# PPHLN1, Periphilin-1, Homo sapiens (entries 1 to 278 of 556)

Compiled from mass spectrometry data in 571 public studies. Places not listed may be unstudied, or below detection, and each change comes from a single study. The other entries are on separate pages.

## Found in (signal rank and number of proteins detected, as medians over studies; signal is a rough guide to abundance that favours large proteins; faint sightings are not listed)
vertebra bone marrow  rank 750 of 5400 (1 study)
Huh7 cells (Homo sapiens with Severe acute respiratory syndrome coronavirus 2)  rank 1100 of 7600 (1 study)
iPSC-derived retinal pigment epithelium  rank 1200 of 7600 (1 study)
U1 cells (Homo sapiens with Human immunodeficiency virus 1)  rank 1100 of 6400 (1 study)
pelvis bone marrow  rank 1100 of 5500 (1 study)
293T cells  rank 1300 of 7600 (1 study)
Merkel cell carcinoma xenograft tumor (Homo sapiens with Mus musculus)  rank 1500 of 11000 (1 study)
293T cells (Homo sapiens with Severe acute respiratory syndrome coronavirus 2)  rank 1300 of 7600 (1 study)
T2 cells  rank 1100 of 4700 (1 study)
proximal tubular epithelial cells  rank 1300 of 6400 (1 study)
Mast97 cells  rank 1600 of 8700 (1 study)
OV231 cells  rank 1400 of 7200 (1 study)
MAST109 cells  rank 1700 of 8700 (1 study)
cardiac organoids  rank 1600 of 6600 (1 study)
RH36 cells  rank 1300 of 4300 (1 study)
N/TERT-1 keratinocytes  rank 1600 of 6900 (1 study)
acute myeloid leukemia cells  rank 1300 of 4300 (1 study)
Ishikawa cells  rank 1700 of 6800 (1 study)
T-ALL cells  rank 940 of 2100 (1 study)
KCNR cells  rank 1900 of 8700 (1 study)
KM12C cells  rank 1800 of 6800 (1 study)
KM12SM cells  rank 1800 of 6700 (1 study)
BT-20 cells  rank 2000 of 8100 (1 study)
PSN1 cells  rank 2200 of 8900 (1 study)
CD4+ T cells  rank 2100 of 7700 (1 study)
cancer cell lines  rank 2000 of 6900 (2 studies, 890 to 3000)
LNCaP AI cells  rank 2000 of 6700 (1 study)
PEO1 cells  rank 1900 of 6300 (1 study)
A549 cells (Homo sapiens with Influenza A virus)  rank 2300 of 8600 (3 studies, 1600 to 4500)
HT-1080 cells  rank 2200 of 8200 (3 studies, 2200 to 3400)
embryoid bodies  rank 2100 of 7200 (1 study)
SF188 cells  rank 1300 of 2800 (1 study)
OPM-2 cells  rank 2200 of 8100 (1 study)
SEM cells  rank 2300 of 8100 (1 study)
Huh7 cells  rank 2200 of 7500 (8 studies, middle half 1400 to 3400)
diffuse intrinsic pontine glioma cells  rank 1300 of 2600 (1 study)
prostate cancer cells  rank 2300 of 8400 (2 studies, 2000 to 2600)
LP-1 cells  rank 2300 of 8100 (1 study)
Caco-2 cells  rank 2000 of 5900 (2 studies, 1600 to 2400)
LS180 cells  rank 2700 of 11000 (1 study)
HSC-6 cells  rank 1500 of 3200 (1 study)
NALM-6 cells  rank 2400 of 8100 (1 study)
Hep3B2.1-7 cells  rank 2100 of 6600 (1 study)
pericytes (Homo sapiens with Severe acute respiratory syndrome coronavirus 2)  rank 2100 of 6500 (1 study)
SNU-423 cells  rank 2200 of 6600 (1 study)
CD34+ hematopoietic stem/progenitor cells  rank 2200 of 7000 (1 study)
U937 cells  rank 2100 of 6100 (4 studies, 1200 to 3000)
Hs 578T cells  rank 2100 of 5800 (1 study)
skull bone marrow  rank 1800 of 4300 (1 study)
KMS-34 cells  rank 1900 of 4700 (1 study)
glioma stem cells  rank 2600 of 8500 (2 studies, 2400 to 2700)
colon organoids  rank 2400 of 7500 (1 study)
HAP1 cells  rank 2400 of 7100 (11 studies, middle half 2200 to 2600)
SK-MEL-28 cells  rank 2300 of 7000 (2 studies, 2100 to 2600)
articular chondrocytes  rank 2400 of 7200 (1 study)
testis  rank 2100 of 5700 (1 study)
pancreatic cancer cells  rank 2200 of 6300 (3 studies, 2100 to 2800)
RKO cells  rank 2200 of 6100 (6 studies, 1400 to 3500)
Huh7 cells (Homo sapiens with SARS coronavirus)  rank 2300 of 6500 (1 study)
SH-SY5Y cells  rank 2500 of 7500 (11 studies, middle half 1900 to 3300)
BeWo b30 cells  rank 1800 of 4000 (1 study)
RD cells  rank 2500 of 7700 (2 studies, 1400 to 3600)
OVCAR-3 cells  rank 2700 of 8700 (2 studies, 1700 to 3700)
iPSC-derived neural cells  rank 2600 of 8300 (1 study)
B-ALL cells  rank 1200 of 1800 (1 study)
SW480 cells  rank 2400 of 6700 (6 studies, 1800 to 4500)
BE(2)-C cells  rank 2200 of 5400 (2 studies, 1700 to 2600)
MD55A3 cells  rank 2600 of 7700 (1 study)
HEL92.1.7 cells  rank 2300 of 5800 (1 study)
HEK293 cells  rank 2500 of 7100 (31 studies, middle half 2100 to 3100)
HEK293T cells  rank 2300 of 6300 (27 studies, middle half 1800 to 3300)
HK-2 cells (Homo sapiens with Severe acute respiratory syndrome coronavirus 2)  rank 2000 of 4300 (1 study)
SKOV3-IP1 cells  rank 2400 of 6300 (1 study)
RD cells (Homo sapiens with Enterovirus A71)  rank 1500 of 2600 (1 study)
pericytes (Homo sapiens with Human immunodeficiency virus 1 with Severe acute respiratory syndrome coronavirus 2)  rank 2400 of 6500 (1 study)
NLF cells  rank 1800 of 3600 (1 study)
K562 cells  rank 2600 of 7200 (14 studies, middle half 2000 to 3200)
H9 embryonic stem cells  rank 2100 of 4600 (1 study)
soleus muscle  rank 2300 of 5800 (1 study)
HSMM-C3 cells  rank 2000 of 4100 (1 study)
NCI-H1975 cells  rank 2700 of 7900 (1 study)
urothelial cells  rank 2700 of 7500 (1 study)
DAOY cells  rank 2600 of 7000 (1 study)
HT-29 cells  rank 2800 of 8300 (4 studies, 2000 to 3200)
MV4-11 cells  rank 2600 of 6700 (5 studies, 1900 to 3900)
pancreatic neuroendocrine neoplasm  rank 2600 of 7000 (1 study)
KM12L4a cells  rank 2400 of 5600 (1 study)
SK-N-BE(2) cells (Homo sapiens with Human alphaherpesvirus 3)  rank 2400 of 5600 (1 study)
induced pluripotent stem cells  rank 2700 of 7500 (12 studies, middle half 2400 to 3800)
renal proximal tubular epithelial cells  rank 2800 of 7500 (1 study)
RCC4 cells  rank 2500 of 6300 (1 study)
SUM159PT cells  rank 2600 of 6400 (3 studies, 2500 to 3100)
OCI-AML3 cells  rank 2100 of 4500 (2 studies, 1300 to 2900)
U2OS cells  rank 2700 of 7000 (10 studies, middle half 2300 to 3200)
renal proximal tubular epithelial cells (Homo sapiens with BK polyomavirus)  rank 2800 of 7500 (1 study)
SIG-M5 cells  rank 2400 of 5800 (1 study)
urothelial cells (Homo sapiens with BK polyomavirus)  rank 2800 of 7500 (1 study)
embryonic stem cells  rank 2700 of 7100 (6 studies, 1500 to 3800)
ovarian clear cell carcinoma cells  rank 2500 of 6100 (1 study)
RS4;11 cells  rank 2500 of 5800 (1 study)
SW620 cells  rank 2700 of 6800 (3 studies, 1500 to 3000)
tumor  rank 2500 of 6200 (1 study)
neural progenitor cells  rank 2800 of 7300 (3 studies, 2300 to 3400)
gastric cancer cell lines  rank 2800 of 7500 (1 study)
KM12 cells  rank 2400 of 5500 (2 studies, 1700 to 3100)
MOLT-4 cells  rank 2400 of 5600 (2 studies, 2000 to 2900)
TIG-3 cells  rank 2700 of 6700 (1 study)
SK-N-BE(2) cells  rank 2700 of 6600 (2 studies, 2000 to 3400)
Calu-3 cells  rank 2900 of 7400 (2 studies, 1700 to 4000)
pleura  rank 2500 of 5500 (1 study)
HD-MB03 cells  rank 2200 of 4300 (2 studies, 1700 to 2800)
trophectoderm-like cells  rank 3100 of 8600 (1 study)
EBC-1 cells  rank 2400 of 5000 (2 studies, 1700 to 3000)
OMM2.3 cells  rank 1900 of 3300 (1 study)
A431 cells  rank 3000 of 8000 (2 studies, 2900 to 3200)
MOLM-13 cells  rank 3000 of 7600 (2 studies, 2500 to 3400)
astrocytes (Homo sapiens with Severe acute respiratory syndrome coronavirus 2)  rank 2500 of 5600 (1 study)
NB1 cells  rank 3100 of 8300 (2 studies, 2700 to 3500)
germinal vesicle oocytes  rank 2600 of 6000 (1 study)
HepG2 cells  rank 3000 of 7800 (12 studies, middle half 2200 to 4200)
astrocytes (Homo sapiens with Human immunodeficiency virus 1 with Severe acute respiratory syndrome coronavirus 2)  rank 2600 of 5600 (1 study)
PLB-985 cells  rank 2600 of 5900 (1 study)
Jurkat cells  rank 2800 of 6500 (11 studies, middle half 2300 to 3200)
SK-MEL-147 cells  rank 3100 of 8000 (1 study)
ML-2 cells  rank 2600 of 5800 (1 study)
osteosarcoma cells  rank 2900 of 7100 (1 study)
EGI-1 cells  rank 2600 of 5800 (1 study)
H1975 cells  rank 1900 of 3000 (1 study)
T-REx-293 cells  rank 2900 of 7100 (2 studies, 2800 to 3000)
iPS cells  rank 2900 of 7100 (2 studies)
AC16 cells (Homo sapiens with Severe acute respiratory syndrome coronavirus 2)  rank 2300 of 4400 (1 study)
CCRF-CEM cells  rank 2100 of 3600 (1 study)
SeAx cells  rank 2000 of 3500 (1 study)
fibroblasts (Homo sapiens with Human betaherpesvirus 5)  rank 2900 of 6900 (1 study)
RC-K8 cells  rank 3100 of 7800 (1 study)
ARPE-19 cells  rank 3200 of 8300 (1 study)
NT2-D1 cells  rank 2400 of 4800 (1 study)
Ewing sarcoma cells  rank 3000 of 7300 (1 study)
HaCaT cells  rank 3200 of 8400 (3 studies, 2700 to 3400)
SNU-C5 cells (Homo sapiens with Escherichia coli)  rank 3300 of 9100 (1 study)
T47D cells  rank 2800 of 6400 (2 studies, 2300 to 3300)
giant cell tumor of bone cells  rank 2900 of 7000 (1 study)
skin tumor  rank 2800 of 6500 (1 study)
SK-N-SH cells  rank 2000 of 3300 (1 study)
SNU-C5 cells  rank 3100 of 8000 (1 study)
AML cells  rank 2700 of 5800 (4 studies, 2000 to 4000)
PL-21 cells  rank 2700 of 5700 (1 study)
HCT116 cells  rank 2900 of 6700 (16 studies, middle half 2400 to 3600)
MDA-MB-468 cells  rank 3300 of 8800 (2 studies, 3100 to 3500)
SD-1 cells  rank 2700 of 5700 (1 study)
OCI cells  rank 1900 of 2900 (1 study)
BLM cells  rank 3100 of 7700 (1 study)
OCI-AML2 cells  rank 2800 of 6100 (1 study)
OV81.2 cells  rank 3000 of 7200 (1 study)
SK-MEL-239 cells  rank 2400 of 4700 (1 study)
VCaP cells  rank 2800 of 6300 (2 studies, 2700 to 3000)
A549 cells (Homo sapiens with Simian adenovirus Y25 with Severe acute respiratory syndrome coronavirus 2)  rank 2900 of 6400 (1 study)
THP-1 cells  rank 2800 of 6100 (8 studies, middle half 2400 to 3000)
NBL-S cells  rank 2300 of 3900 (1 study)
MOLT-16 cells  rank 2100 of 3400 (1 study)
RPMI-8226 cells  rank 2800 of 6200 (2 studies, 1900 to 3800)
peripheral blood mononuclear cells  rank 2900 of 6300 (3 studies, 2200 to 3100)
ME-1 cells  rank 2800 of 5800 (1 study)
HaCaT cells (Homo sapiens with Human alphaherpesvirus 1)  rank 3000 of 6600 (1 study)
SK-OV-3 cells  rank 2300 of 3900 (1 study)
peripheral blood leukemia cells  rank 2700 of 5600 (3 studies, 2600 to 3000)
1BR3-hTERT cells  rank 3100 of 7400 (1 study)
A549 cells  rank 3100 of 7100 (16 studies, middle half 2500 to 3800)
MEG-01 cells  rank 3100 of 7300 (2 studies, 2500 to 3700)
SK-N-SH cells (Homo sapiens with Severe acute respiratory syndrome coronavirus 2)  rank 2500 of 4600 (1 study)
ALL-SIL cells  rank 2100 of 3300 (1 study)
neural stem cells  rank 3400 of 8400 (2 studies, 3300 to 3400)
mesenchymal stem cells  rank 3000 of 6900 (2 studies, 2600 to 3500)
OCI-Ly1 cells  rank 3300 of 7900 (1 study)
SCC-25 cells  rank 2100 of 3300 (1 study)
LOUCY cells  rank 2200 of 3600 (1 study)
LGG275 astrocytoma cells  rank 2700 of 5300 (1 study)
A2780 cells  rank 3200 of 7600 (2 studies, 2000 to 4400)
KBM-7 cells  rank 3200 of 7500 (1 study)
Ramos cells  rank 2700 of 5400 (2 studies, 2100 to 3300)
KARPAS-45 cells  rank 2100 of 3400 (1 study)
pericytes  rank 3000 of 6500 (1 study)
CD3+ T cells  rank 2100 of 3100 (1 study)
neuroblastoma cells  rank 2300 of 3800 (1 study)
QBI-293 cells  rank 3100 of 7000 (1 study)
JeKo-1 cells  rank 2800 of 5500 (1 study)
NCI-H660 cells  rank 3600 of 9500 (1 study)
myotubes  rank 2600 of 4800 (1 study)
Huh7 xenograft tumor (Homo sapiens with Mus musculus)  rank 2500 of 4400 (1 study)
HK-2 cells  rank 2500 of 4600 (2 studies, 2300 to 2800)
hESC-derived organoids  rank 3200 of 7200 (1 study)
KG-1 cells  rank 2900 of 6000 (1 study)
kidney tubular epithelial cells  rank 3600 of 9200 (1 study)
peripheral blood AML blasts  rank 2800 of 5500 (1 study)
breast  rank 2900 of 5900 (1 study)
lymphoma cell lines  rank 3600 of 9100 (1 study)
MIA PaCa-2 cells  rank 3000 of 6100 (5 studies, 2700 to 4300)
1321N1 cells  rank 3900 of 11000 (1 study)
KG-1a cells  rank 2900 of 6000 (1 study)
brainstem organoids  rank 2100 of 3000 (1 study)
GSC456 glioblastoma stem cells  rank 3200 of 7000 (1 study)
VL-17A cells  rank 3000 of 6100 (1 study)
A549 cells (Homo sapiens with Severe acute respiratory syndrome coronavirus 2)  rank 2600 of 4500 (3 studies, 2200 to 2800)
KYSE-270 cells  rank 3500 of 8300 (1 study)
EOL-1 cells  rank 2900 of 5900 (1 study)
22Rv1 cells  rank 2800 of 5100 (6 studies, 1300 to 3900)
UT-7 cells  rank 2900 of 5900 (1 study)
prostate cancer organoids  rank 3200 of 7100 (1 study)
mobilized peripheral blood CD34+ cells  rank 3500 of 8300 (1 study)
stem cell-derived cerebral organoids  rank 2900 of 5600 (1 study)
leukemic stem/progenitor cells  rank 3400 of 7800 (1 study)
HSB-2 cells  rank 2200 of 3300 (1 study)
Caco-2 cells (Homo sapiens with Severe acute respiratory syndrome coronavirus 2)  rank 2800 of 5100 (4 studies, 1500 to 3200)
HEL cells  rank 2900 of 5500 (1 study)
MM.1S cells  rank 3200 of 6800 (3 studies, 2800 to 4300)
brain endothelial cells  rank 3600 of 8500 (1 study)
MM6 cells  rank 3000 of 5900 (1 study)
OCI-AML5 cells  rank 3000 of 5900 (1 study)
bone marrow mesenchymal stem cells  rank 3300 of 7100 (1 study)
induced neurons  rank 3500 of 7800 (2 studies, 2000 to 4900)
astrocytes  rank 2900 of 5600 (1 study)
adrenal gland  rank 3100 of 6300 (1 study)
induced hepatocytes  rank 3000 of 5900 (1 study)
memory T cells  rank 2900 of 5500 (1 study)
SET-2 cells  rank 3000 of 5900 (1 study)
pancreatic tumor  rank 3600 of 8200 (2 studies, 2800 to 4400)
NCI-H929 cells  rank 3700 of 8500 (1 study)
Mono-Mac-6 cells  rank 3100 of 6000 (1 study)
NB4 cells  rank 3100 of 6000 (1 study)
H460 cells  rank 2700 of 4800 (2 studies, 1800 to 3700)
Panc 10.05 cells  rank 2900 of 5500 (1 study)
neurons  rank 3000 of 5800 (1 study)
UM-UC-3 cells  rank 2900 of 5200 (1 study)
choroid plexus organoids  rank 3200 of 6300 (1 study)
stem cell-derived islets  rank 2700 of 4700 (1 study)
exocrine pancreas  rank 3300 of 6700 (1 study)
DLD-1 cells  rank 3000 of 5600 (6 studies, 1300 to 3300)
HUVEC  rank 3700 of 8500 (3 studies, 3500 to 3700)
LPS141 cells  rank 3700 of 8200 (1 study)
fibroblasts (Homo sapiens with Murine respirovirus)  rank 3500 of 7300 (1 study)
HEK293T cells (Homo sapiens with Severe acute respiratory syndrome coronavirus 2)  rank 2900 of 5200 (1 study)
A375 cells  rank 3200 of 6200 (9 studies, middle half 2600 to 3800)
MCF-7 cells  rank 3500 of 7300 (12 studies, middle half 2700 to 3800)
iPSC-derived midbrain progenitor cells  rank 3300 of 6700 (1 study)
colon cancer cells  rank 3200 of 6100 (1 study)
foreskin fibroblasts  rank 3500 of 7200 (1 study)
CuFi-5 cells  rank 2500 of 3700 (1 study)
hTERT RPE-1 cells  rank 3600 of 7800 (2 studies, 2600 to 4600)
naive T cells  rank 3000 of 5400 (1 study)
ChiPS4 cells  rank 2500 of 3900 (1 study)
aortic endothelial cells  rank 3800 of 8600 (1 study)
cervical squamous cell carcinoma cells  rank 3300 of 6300 (1 study)
iPSC-derived cardioids  rank 2800 of 4600 (1 study)
MCF10A cells  rank 3500 of 7300 (4 studies, 1700 to 4400)
colorectal tumor  rank 4100 of 10000 (1 study)
Panc-1 cells  rank 3300 of 6600 (5 studies, 2600 to 3500)
IMR-90 cells  rank 3600 of 7500 (1 study)
MDA-MB-231 cells  rank 3300 of 6400 (13 studies, middle half 2400 to 3600)
A549-ACE2 cells  rank 3100 of 5700 (3 studies, 2100 to 3500)
monocytes  rank 2600 of 3900 (1 study)
SKM-1 cells  rank 3200 of 6000 (1 study)
AsPC-1 cells  rank 3400 of 6700 (1 study)
pancreatic islets  rank 3500 of 6900 (1 study)
double-positive cells  rank 3200 of 5800 (1 study)
iPSC-derived neuronal cells  rank 3700 of 7600 (1 study)
A549-ACE2 cells (Homo sapiens with Severe acute respiratory syndrome coronavirus 2)  rank 3200 of 5700 (3 studies, 2400 to 3200)
vertebra  rank 3200 of 5700 (1 study)
lung tumor  rank 3500 of 6800 (2 studies, 3300 to 3700)
metastatic pancreatic ductal adenocarcinoma tumor  rank 3500 of 7000 (1 study)
lung  rank 4200 of 9800 (2 studies, 3000 to 5400)
A549 cells (Homo sapiens with Human adenovirus C serotype 5)  rank 3200 of 5600 (1 study)
breast tumor  rank 3200 of 5700 (2 studies, 3000 to 3300)
pancreas  rank 3300 of 6200 (1 study)
BT-549 cells  rank 3600 of 7200 (2 studies, 2600 to 4600)
kidney endothelial cells  rank 3900 of 8500 (1 study)
A549-ACE2 cells (Homo sapiens with Severe acute respiratory syndrome-related coronavirus)  rank 3200 of 5700 (1 study)
kidney organoids  rank 2800 of 4200 (1 study)
pelvis  rank 3200 of 5400 (1 study)